== hsp90b1 – Endoplasmin in Danio rerio [Q7T3L3] ==

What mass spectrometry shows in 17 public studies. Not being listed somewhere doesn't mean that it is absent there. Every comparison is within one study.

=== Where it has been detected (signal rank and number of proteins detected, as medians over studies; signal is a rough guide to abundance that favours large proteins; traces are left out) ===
gut; rank 20 of 480 (1 study)
embryo; rank 56 of 1500 (3 studies, 23 to 120)
larva; rank 110 of 3700 (2 studies, 56 to 170)
sperm; rank 150 of 4700 (1 study)
liver; rank 120 of 3000 (2 studies, 84 to 160)
testis; rank 98 of 1100 (1 study)
endothelial cells; rank 150 of 2000 (1 study)
gastrointestinal tract; rank 140 of 1700 (1 study)
larval trunk; rank 280 of 5700 (1 study)
PAC2 cells; rank 290 of 6400 (1 study)
atrium; rank 300 of 5300 (1 study)
ventricle; rank 430 of 5000 (1 study)
eye; rank 370 of 2700 (1 study)
heart; rank 730 of 1200 (1 study)

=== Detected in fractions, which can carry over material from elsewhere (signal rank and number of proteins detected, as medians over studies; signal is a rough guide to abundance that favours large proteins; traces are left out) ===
retina photoreceptors, outer segments; rank 130 of 1000 (1 study)
skeletal muscle, mitochondria; rank 210 of 1100 (1 study)

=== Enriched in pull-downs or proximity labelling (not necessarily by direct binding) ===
BONCAT (DBCO-agarose click) pull-downs from whole zebrafish larvae; AHA-labeled (4 mM, 48 h) vs unlabeled control: 4.4-fold (n=3)